# Macaca mulatta AZGP1 Zinc-alpha-2-glycoprotein [F6YWS9]

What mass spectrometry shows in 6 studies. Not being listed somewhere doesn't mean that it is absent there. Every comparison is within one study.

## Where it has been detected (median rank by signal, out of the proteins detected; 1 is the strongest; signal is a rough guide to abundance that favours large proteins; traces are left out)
* seminal plasma — rank 89 of 1600 (1 study)
* aqueous humor — rank 30 of 170 (1 study)
* cerebrospinal fluid — rank 110 of 750 (1 study)
* skin of back — rank 540 of 5300 (1 study)
* uterus — rank 810 of 4800 (1 study)
* liver — rank 850 of 4900 (1 study)
* facial skin — rank 930 of 3400 (1 study)
* thyroid gland — rank 1200 of 5000 (1 study)
* femoral vein — rank 1100 of 3300 (1 study)
* carotid artery — rank 1300 of 4500 (1 study)
* pancreas — rank 1600 of 5300 (1 study)
* aortic arch — rank 1700 of 4800 (1 study)
* lung — rank 2000 of 6200 (1 study)
* ovary — rank 1900 of 4400 (1 study)
* femoral artery — rank 1700 of 3500 (1 study)
* cecum — rank 2500 of 6500 (1 study)
* kidney — rank 2500 of 5900 (1 study)
* fallopian tube — rank 2700 of 6400 (1 study)
* stomach — rank 3200 of 6600 (1 study)
* ileocecum — rank 3000 of 5300 (1 study)

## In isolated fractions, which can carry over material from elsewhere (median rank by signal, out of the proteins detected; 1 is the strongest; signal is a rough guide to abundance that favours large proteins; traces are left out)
* amniotic fluid, depleted of abundant proteins — rank 78 of 1300 (1 study)
* blood plasma, depleted of abundant proteins — rank 45 of 300 (1 study)

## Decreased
* aqueous humor of rhesus macaques with porcine corneal xenografts; graft rejection vs surviving non-rejected graft: 2.2× (n=5)